Title: PA1814, Methyltransferase type 11 domain-containing protein, Pseudomonas aeruginosa

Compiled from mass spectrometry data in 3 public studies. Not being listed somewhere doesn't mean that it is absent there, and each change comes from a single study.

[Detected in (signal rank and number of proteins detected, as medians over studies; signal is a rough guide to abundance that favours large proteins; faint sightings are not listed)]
cultured cells	#2100 of 3500 (2 studies, 1400 to 2800)
cultured cells (Pseudomonas aeruginosa with Pseudomonas phage WCHPA-P1)	#2300 of 3400 (1 study)

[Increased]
carbenicillin (4 h) vs untreated 4 h control [Pseudomonas aeruginosa clinical isolate LESB58 grown in cation-adjusted Mueller-Hinton broth]: 1.5× (n=4)